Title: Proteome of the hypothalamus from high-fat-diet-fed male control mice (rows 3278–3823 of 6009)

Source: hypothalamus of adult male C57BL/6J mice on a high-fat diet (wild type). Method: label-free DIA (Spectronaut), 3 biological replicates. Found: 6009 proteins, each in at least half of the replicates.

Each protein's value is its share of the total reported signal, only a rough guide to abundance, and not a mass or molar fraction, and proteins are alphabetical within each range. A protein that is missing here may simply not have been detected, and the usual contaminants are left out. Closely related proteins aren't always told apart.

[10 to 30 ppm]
Aacs; Aatk; Abca2; Abcd1; Abl2; Acan; Acbd5; Ace; Ache; Acin1; Acox1; Adar; Adcy5; Adhfe1.
Adnp; Ado; Aftph; Ago3; Ahsg; Ak5; Akap12; Akt1s1; Akt3; Amdhd1; Amt; Anapc1; Ankrd13d; Ano10.
Apoh; Arfgef2; Arhgap21; Arhgap26; Arhgap35; Arhgap39; Arhgap5; Arhgef11; Arl10; Armcx3; Armh3; Arpc1b; Arrb2; Asap2.
Atp8a2; Atxn2; Atxn2l; Babam1; Bace1; Bag5; Bcam; Bcar1; Bcas3; Bckdha; Bckdk; Bcl2l1; Birc6; Bloc1s5.
Bnip1; Bnip3l; C2cd5; Cacna1a; Cacnb3; Cacng4; Capn1; Casp7; Castor2; Ccdc124; Cd2ap; Cd38; Cdc42bpb; Cdh11.
Cdh18; Cdh4; Cdk14; Cdkn1b; Cebpz; Cep97; Cert1; Ces2a; Chid1; Chm; Chmp2a; Cirbp; Cisd2; Cisd3.
Clec2l; Clip3; Clptm1l; Clstn3; Clvs2; Cmc2; Cmip; Cnksr2; Cnot2; Col18a1; Commd1; Commd7; Coq10a; Coq7.
Coq8b; Cpeb2; Cpne2; Cpped1; Crabp1; Crbn; Crip1; Crppa; Csnk1e; Cstf1; Ctc1; Ctcf; Cttnbp2; Cuedc1.
Cuedc2; Cybc1; Cyp2j5; Cyp7b1; D430041D05Rik; Dap; Ddx46; Dennd11; Dennd1a; Derl1; Dgki; Dgkz; Dglucy; Dhx30.
Dhx36; Dip2b; Dnaja3; Dnaja4; Dpp9; Drg1; Dtx3; Dusp15; Dut; Dym; Dyrk1a; Ece1; Ecsit; Edf1.
Edil3; Eif4a3; Elmod2; Elp4; Epb42; Ephb2; Erap1; Esyt2; Evl; Exoc3; Exoc8; Exosc10; Exosc4; F3.
Faim2; Fam136a; Fam171b; Fam219a; Fam98a; Fbxo3; Fbxw11; Fdx2; Frmpd3; Frs3; Fsd1l; Galk2; Galnt2; Galt.
Gba2; Ggt1; Ghitm; Ghrh; Git2; Gjb6; Glrx; Gmpr; Gna12; Gnpda2; Gns; Golga7; Gosr1; Gpaa1.
Gpr162; Grik3; Grip1; Grm7; Gskip; Gstm4; Gstt3; Gucy1a2; Hcls1; Hcn1; Hcn4; Hdac3; Hdhd5; Hecw2.
Hemk2; Hip1r; Hnrnpul1; Hpd; Hspa12b; Hspa13; Htatsf1; Igkc; Igkv8-21; Ik; Ilvbl; Inpp5e; Iqgap1; Iqsec2.
Irf3; Isoc2a; Itga6; Itgb8; Itpr1; Jpt2; Kalrn; Kcnip3; Kcnj16; Kctd10; Kdm1a; Kif21b; Kifbp; Ksr2.
Kyat1; Lage3; Limch1; Limk1; Lpcat4; Lpgat1; Lrrc7; Lrrtm1; Lrrtm2; Lsm3; Lzic; Magt1; Map4k2; Mapkapk2.
Mark3; Mat1a; Mavs; Mcf2l; Mettl7a1; Mia2; Mib1; Mical3; Micu3; Miga1; Mios; Mms19; Mrpl24; Mrpl49.
Mrpl58; Mrps16; Mrps18b; Mrps2; Mrps5; Mrs2; Mrtfb; Msmo1; Msto1; Mta3; Mthfd2l; Mtmr2; Mtx1; Mvp.
Myo1b; Naa20; Naa30; Naa50; Nbas; Ncoa5; Ndufaf1; Ndufaf7; Nectin3; Nek7; Nell2; Nenf; Nfic; Nherf2.
Nhsl2; Nkiras2; Nme7; Nmt2; Npc2; Npdc1; Npl; Nqo1; Nrn1; Nsg2; Nudt12; Nudt19; Numb; Nup85.
Nup93; Oplah; Osbpl1a; Osbpl9; Otud6b; Pakap; Palmd; Pals1; Panx2; Pbdc1; Pcdh7; Pcdhac2; Pcdhga12; Pde4a.
Pds5b; Peak1; Pex11b; Pex5; Pfkfb2; Phactr4; Phkg1; Phospho2; Phyhd1; Pi4k2a; Pik3ca; Pik3r1; Pik3r4; Pin4.
Pla2g15; Plaat3; Plcb3; Plcg1; Plekhb1; Plg; Plpp6; Plppr2; Plscr1; Plxna3; Pnmal2; Pnpla6; Pnpla8; Poldip2.
Poldip3; Polr2m; Pomc; Ppcs; Ppfia1; Ppfia2; Ppig; Ppih; Ppm1b; Ppp1r11; Ppp2r2d; Ppp2r5a; Ppp3cc; Ppp4c.
Ppp6r1; Pptc7; Prkab2; Prkaca; Prkcd; Prmt7; Prpf40a; Psd; Psme3; Ptbp1; Ptk2; Ptk2b; Purg; Qrich1.
R3hdm1; Rab15; Rab26; Rab30; Rab33a; Rab3b; Rabepk; Ralgapa1; Ralyl; Ranbp10; Ranbp2; Rap1b; Rap2c; Rars2.
Rasa1; Rbbp7; Rbck1; Rbm17; Rbm22; Rdh16; Reps1; Rexo2; Rgs14; Rhof; Rilpl1; Rimbp2; Riox1; Rmnd1.
Rmnd5a; Rnps1; Rp2; Rps6ka2; Rragd; Rufy2; Rwdd1; S100a9; S1pr5; Scaper; Scd2; Scfd2; Scn1a; Scn4a.
Sdc2; Sdf2l1; Sec11c; Sec13; Sec24b; Sec62; Sema4b; Sema4d; Sema7a; Serpine2; Serpini1; Sgip1; Sgpp1; Sh3gl1.
Shank2; Shisa4; Sipa1l1; Skt; Slc12a6; Slc13a5; Slc18a2; Slc20a1; Slc23a2; Slc25a10; Slc25a20; Slc25a24; Slc29a1; Slc30a10.
Slc30a3; Slc35e1; Slc43a2; Slc6a6; Slc7a2; Slc8a1; Smc3; Smpdl3b; Snap23; Sntb1; Sorcs2; Sos1; Sos2; Spag1.
Spart; Spcs2; Spg7; Sphk2; Spock1; Spta1; Srp72; Srpra; Ssbp2; St8sia3; Stambp; Steap3; Strn4; Stx17.
Stx8; Supt5h; Syn1; Synm; Synrg; Syt17; Tab1; Tacc1; Taok2; Tapt1; Tat; Tax1bp1; Tbc1d9b; Tcerg1.
Tdrp; Tenm1; Tenm2; Tgm2; Tinagl1; Tle5; Tm9sf4; Tmcc2; Tmem132b; Tmem245; Tmem254; Tmem43; Tmsb15b2; Tmub1.
Tnks1bp1; Tns3; Tpr; Tra2a; Trabd; Trappc10; Trappc12; Trappc2l; Triap1; Trim46; Trmu; Trpm3; Trpv2; Tsc22d2.
Ttc19; Ttc3; Ttl; Ttpal; Tubgcp2; Ubac1; Ubap2; Ube2f; Ube2h; Ubl5; Ubtd2; Ubtf; Uevld; Ugt2b5.
Ugt8; Unc5d; Uqcc4; Usp39; Utrn; Vasp; Vcam1; Vps11; Vps33a; Vps50; Vti1b; Wdr11; Wdr26; Wdr45.
Wwp1; Wwp2; Xpot; Yars2; Ybx3; Yipf6; Ylpm1; Ythdf1; Zc3h15; Zfyve1; Znf326; Zw10; Zwint; Zyg11b.